Sus scrofa NP_001231417.1 (nucleobindin-1 precursor)

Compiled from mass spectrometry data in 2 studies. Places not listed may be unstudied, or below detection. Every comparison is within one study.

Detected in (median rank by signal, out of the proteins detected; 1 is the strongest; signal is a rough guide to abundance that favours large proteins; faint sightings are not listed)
• muscle satellite cells; no. 1200 of 2700 (1 study)
• skeletal muscle; no. 1100 of 2100 (1 study)
• skeletal muscle (thigh); no. 1100 of 1700 (1 study)
• skeletal muscle (upper arm); no. 1100 of 1600 (1 study)